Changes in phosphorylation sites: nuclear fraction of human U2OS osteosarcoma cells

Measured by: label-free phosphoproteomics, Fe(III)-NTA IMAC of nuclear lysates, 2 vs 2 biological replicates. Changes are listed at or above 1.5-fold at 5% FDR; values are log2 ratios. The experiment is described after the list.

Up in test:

| Gene | Residue | Protein id | Protein | Log2 fold change |
| --- | --- | --- | --- | --- |
| NUCKS1 | S181 | Q9H1E3 | Nuclear ubiquitous casein and cyclin-dependent kinase substrate 1 | +5.9 |
| NUCKS1 | S214 | Q9H1E3 | Nuclear ubiquitous casein and cyclin-dependent kinase substrate 1 | +5.4 |
| SF3B2 | S289 | Q13435 | Splicing factor 3B subunit 2 | +4.9 |
| NUCKS1 | S19 | Q9H1E3 | Nuclear ubiquitous casein and cyclin-dependent kinase substrate 1 | +4.7 |
| NUCKS1 | S79 | Q9H1E3 | Nuclear ubiquitous casein and cyclin-dependent kinase substrate 1 | +4.6 |
| NUCKS1 | S75 | Q9H1E3 | Nuclear ubiquitous casein and cyclin-dependent kinase substrate 1 | +4.6 |
| NUCKS1 | S58 | Q9H1E3 | Nuclear ubiquitous casein and cyclin-dependent kinase substrate 1 | +4.1 |
| TP53BP1 | S1068 | Q12888 | TP53-binding protein 1 | +3.2 |
| TP53BP1 | T1214 | Q12888 | TP53-binding protein 1 | +3.1 |
| PABPN1 | S95 | Q86U42 | Polyadenylate-binding protein 2 | +2.9 |
| TP53BP1 | S1002 | Q12888 | TP53-binding protein 1 | +2.7 |
| NBN | S397 | O60934 | Nibrin | +2.4 |

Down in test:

| Gene | Site | Accession | Protein name | Log2 fold change |
| --- | --- | --- | --- | --- |
| VIM | S419 | P08670 | Vimentin | -3.0 |

What differed: 10 uM doxorubicin for 60 min vs untreated, control siRNA. U2OS cells carrying a non-targeting control siRNA were treated with 10 µM doxorubicin for 60 min or left untreated. Nuclear lysates were enriched for phosphopeptides and measured by label-free mass spectrometry. Doxorubicin is a DNA intercalator and topoisomerase II poison that produces DNA double-strand breaks and activates ATM-dependent signalling.

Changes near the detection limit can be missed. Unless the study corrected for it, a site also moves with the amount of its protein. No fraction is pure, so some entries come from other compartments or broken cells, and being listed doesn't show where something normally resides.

Alongside several NUCKS1 sites, sites on 53BP1 (TP53BP1) and nibrin (NBN) rise; both are core double-strand break response proteins. Vimentin S419 falls. Site intensities were not corrected for protein amount.